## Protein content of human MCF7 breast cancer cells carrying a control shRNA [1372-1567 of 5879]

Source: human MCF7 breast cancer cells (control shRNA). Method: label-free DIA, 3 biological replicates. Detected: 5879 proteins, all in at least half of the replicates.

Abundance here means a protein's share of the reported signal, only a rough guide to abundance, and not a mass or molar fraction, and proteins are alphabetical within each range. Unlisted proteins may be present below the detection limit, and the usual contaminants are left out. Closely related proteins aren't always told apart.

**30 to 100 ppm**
Actin-like protein 6A (ACTL6A); Activity-dependent neuroprotector homeobox protein (ADNP); Protein argonaute-2 (AGO2); Protein ELYS (AHCTF1); Adenylate kinase isoenzyme 1 (AK1); A-kinase anchor protein 8 (AKAP8); Annexin A3 (ANXA3); Annexin A4 (ANXA4); Rho GTPase-activating protein 1 (ARHGAP1); PRA1 family protein 3 (ARL6IP5); Actin-related protein 2/3 complex subunit 2 (ARPC2); Atlastin-3 (ATL3); Endoplasmic reticulum transmembrane helix translocase (ATP13A1); Bcl2-associated agonist of cell death (BAD); BAR/IMD domain-containing adapter protein 2 (BAIAP2); Apoptosis regulator BAX (BAX); Tyrosine-protein kinase BAZ1B (BAZ1B); Pre-mRNA-splicing factor SPF27 (BCAS2); BH3-interacting domain death agonist (BID); eIF5-mimic protein 2 (BZW1); Catalase (CAT); Chromobox protein homolog 1 (CBX1); Thyroid transcription factor 1-associated protein 26 (CCDC59); Coiled-coil domain-containing protein 6 (CCDC6); Parafibromin (CDC73); Calcium homeostasis endoplasmic reticulum protein (CHERP); Charged multivesicular body protein 4b (CHMP4B); Clathrin interactor 1 (CLINT1).
COX assembly mitochondrial protein 2 homolog (CMC2); Cap-specific mRNA (nucleoside-2'-O-)-methyltransferase 1 (CMTR1); Quinone oxidoreductase (CRYZ); Casein kinase I isoform alpha (CSNK1A1); C-terminal-binding protein 1 (CTBP1); Protein CutA (CUTA); Cytoplasmic FMR1-interacting protein 1 (CYFIP1); ATP-dependent RNA helicase DDX19A (DDX19A); Probable ATP-dependent RNA helicase DDX6 (DDX6); Peroxisomal 2,4-dienoyl-CoA reductase [(3E)-enoyl-CoA-producing] (DECR2); Delta(24)-sterol reductase (DHCR24); Dihydrofolate reductase (DHFR); Pre-mRNA-splicing factor ATP-dependent RNA helicase DHX16 (DHX16); ATP-dependent RNA helicase DHX30 (DHX30); Dynein axonemal assembly factor 5 (DNAAF5); DNL-type zinc finger protein (DNLZ); Developmentally-regulated GTP-binding protein 1 (DRG1); Eukaryotic translation initiation factor 3 subunit G (EIF3G); Exocyst complex component 1 (EXOC1); Exosome complex component CSL4 (EXOSC1); Exosome complex component MTR3 (EXOSC6); Protein FAM83H (FAM83H); Adrenodoxin, mitochondrial (FDX1); Peptidyl-prolyl cis-trans isomerase FKBP8 (FKBP8); Peptidyl-prolyl cis-trans isomerase FKBP9 (FKBP9); Alpha-(1,6)-fucosyltransferase (FUT8); Growth/differentiation factor 15 (GDF15); GDNF family receptor alpha-1 (GFRA1).
PDZ domain-containing protein GIPC1 (GIPC1); Glutaminase kidney isoform, mitochondrial (GLS); Cytokine-like nuclear factor N-PAC (GLYR1); Guanine nucleotide-binding protein G(i) subunit alpha-3 (GNAI3); Eukaryotic peptide chain release factor GTP-binding subunit ERF3A (GSPT1); Glutathione synthetase (GSS); Hepatoma-derived growth factor-related protein 3 (HDGFL3); Haloacid dehalogenase-like hydrolase domain-containing 5 (HDHD5); Protein Hook homolog 1 (HOOK1); 17S U2 SnRNP complex component HTATSF1 (HTATSF1); E3 ubiquitin-protein ligase HUWE1 (HUWE1); Cation-independent mannose-6-phosphate receptor (IGF2R); Isochorismatase domain-containing protein 2 (ISOC2); Lysine-specific demethylase 3B (KDM3B); Alpha-ketoglutarate dehydrogenase component 4 (KGD4); Kinesin light chain 1 (KLC1); L-2-hydroxyglutarate dehydrogenase, mitochondrial (L2HGDH); Serine beta-lactamase-like protein LACTB, mitochondrial (LACTB); LIM and SH3 domain protein 1 (LASP1); Galectin-1 (LGALS1); U6 snRNA-associated Sm-like protein LSm3 (LSM3); Lanosterol synthase (LSS); ADP-ribose glycohydrolase MACROD1 (MACROD1); Mitogen-activated protein kinase 3 (MAPK3); Methionine--tRNA ligase, cytoplasmic (MARS1); Methionine adenosyltransferase 2 subunit beta (MAT2B); Enoyl-[acyl-carrier-protein] reductase, mitochondrial (MECR); Methionine aminopeptidase 2 (METAP2).
Mitochondrial ribosome and complex I assembly factor AltMIEF1 (MIEF1); Proliferation marker protein Ki-67 (MKI67); Large ribosomal subunit protein uL2m (MRPL2); Large ribosomal subunit protein mL50 (MRPL50); Small ribosomal subunit protein uS11m (MRPS11); Small ribosomal subunit protein mS40 (MRPS18B); Small ribosomal subunit protein bS21m (MRPS21); Small ribosomal subunit protein mS31 (MRPS31); Cytochrome c oxidase subunit 2 (MT-CO2); Translation initiation factor IF-2, mitochondrial (MTIF2); Major vault protein (MVP); c-Myc-binding protein (MYCBP); MYG1 exonuclease (MYG1); NAD(P)H-hydrate epimerase (NAXE); Neural cell adhesion molecule 2 (NCAM2); Neutral cholesterol ester hydrolase 1 (NCEH1); NADH dehydrogenase [ubiquinone] 1 alpha subcomplex subunit 12 (NDUFA12); NADH dehydrogenase [ubiquinone] iron-sulfur protein 6, mitochondrial (NDUFS6); Nuclear factor NF-kappa-B p100 subunit (NFKB2); NFU1 iron-sulfur cluster scaffold homolog, mitochondrial (NFU1); Nuclear transcription factor Y subunit gamma (NFYC); H/ACA ribonucleoprotein complex subunit 2 (NHP2); MKI67 FHA domain-interacting nucleolar phosphoprotein (NIFK); Nucleolar protein 9 (NOP9); Nuclear protein localization protein 4 homolog (NPLOC4); Nucleoplasmin-3 (NPM3); Neuronal cell adhesion molecule (NRCAM); NSFL1 cofactor p47 (NSFL1C).
Nuclear migration protein nudC (NUDC); Cleavage and polyadenylation specificity factor subunit 5 (NUDT21); Nuclear mitotic apparatus protein 1 (NUMA1); Nuclear pore membrane glycoprotein 210 (NUP210); Nucleoporin p54 (NUP54); Nuclear pore complex protein Nup98-Nup96 (NUP98); Nuclear RNA export factor 1 (NXF1); Dynamin-like GTPase OPA1, mitochondrial (OPA1); Mitochondrial inner membrane protein OXA1L (OXA1L); Platelet-activating factor acetylhydrolase IB subunit alpha1 (PAFAH1B3); Bifunctional 3'-phosphoadenosine 5'-phosphosulfate synthase 1 (PAPSS1); Pyruvate dehydrogenase protein X component, mitochondrial (PDHX); PDZ and LIM domain protein 1 (PDLIM1); Sister chromatid cohesion protein PDS5 homolog B (PDS5B); Prefoldin subunit 2 (PFDN2); Putative phospholipase B-like 2 (PLBD2); DNA-directed RNA polymerase II subunit RPB9 (POLR2I); Serine/threonine-protein phosphatase 2A catalytic subunit alpha isoform (PPP2CA); Pre-mRNA-processing factor 40 homolog A (PRPF40A); Protein PRRC2A (PRRC2A); Proteasome subunit beta type-7 (PSMB7); 26S proteasome non-ATPase regulatory subunit 12 (PSMD12); 26S proteasome non-ATPase regulatory subunit 3 (PSMD3); PSME3-interacting protein (PSME3IP1); Transcriptional activator protein Pur-alpha (PURA); Pseudouridylate synthase 7 homolog (PUS7); Ras-related protein Rab-8B (RAB8B); Prenylated Rab acceptor protein 1 (RABAC1).
Guanine nucleotide exchange factor MSS4 (RABIF); Ribonucleoprotein PTB-binding 1 (RAVER1); Putative ribosome-binding factor A, mitochondrial (RBFA); RNA-binding protein 12 (RBM12); RNA-binding protein 28 (RBM28); RNA-binding protein 45 (RBM45); RNA-binding protein 8A (RBM8A); Reticulocalbin-1 (RCN1); RAB11-binding protein RELCH (RELCH); Mitochondrial Rho GTPase 2 (RHOT2); 2-iminobutanoate/2-iminopropanoate deaminase (RIDA); E3 ubiquitin-protein ligase RNF114 (RNF114); E3 ubiquitin-protein ligase BRE1B (RNF40); Dolichyl-diphosphooligosaccharide--protein glycosyltransferase subunit 2 (RPN2); Regulation of nuclear pre-mRNA domain-containing protein 1A (RPRD1A); RRP12-like protein (RRP12); Serine--tRNA ligase, mitochondrial (SARS2); Stromal cell-derived factor 2-like protein 1 (SDF2L1); Septin-2 (SEPTIN2); Sideroflexin-3 (SFXN3); Endophilin-B2 (SH3GLB2); Kanadaptin (SLC4A1AP); High affinity cationic amino acid transporter 1 (SLC7A1); U1 small nuclear ribonucleoprotein A (SNRPA); SNW domain-containing protein 1 (SNW1); Sorting nexin-2 (SNX2); Spermidine synthase (SRM); Signal recognition particle 19 kDa protein (SRP19).
Stathmin (STMN1); Syntaxin-4 (STX4); Syntaxin-7 (STX7); Transcription elongation factor SPT4 (SUPT4H1); Phosphatidate cytidylyltransferase, mitochondrial (TAMM41); Threonine--tRNA ligase 1, cytoplasmic (TARS1); Tubulin-specific chaperone C (TBCC); FAST kinase domain-containing protein 4 (TBRG4); Mitochondrial import inner membrane translocase subunit TIM44 (TIMM44); Transmembrane emp24 domain-containing protein 5 (TMED5); Transmembrane protein 263 (TMEM263); Thioredoxin-related transmembrane protein 2 (TMX2); Transportin-1 (TNPO1); Mitochondrial import receptor subunit TOM34 (TOMM34); Mitochondrial import receptor subunit TOM5 homolog (TOMM5); Targeting protein for Xklp2 (TPX2); Pre-rRNA-processing protein TSR2 homolog (TSR2); Thioredoxin (TXN); UBX domain-containing protein 7 (UBXN7); Ubiquitin carboxyl-terminal hydrolase 14 (USP14); Ubiquitin carboxyl-terminal hydrolase 7 (USP7); Vacuolar ATPase assembly protein VMA12 (VMA12); ATP-dependent zinc metalloprotease YME1L1 (YME1L1); 14-3-3 protein eta (YWHAH); Zinc finger CCCH domain-containing protein 13 (ZC3H13); Zinc finger CCCH domain-containing protein 4 (ZC3H4); E3 ubiquitin-protein ligase ZFP91 (ZFP91); Zinc finger protein 638 (ZNF638).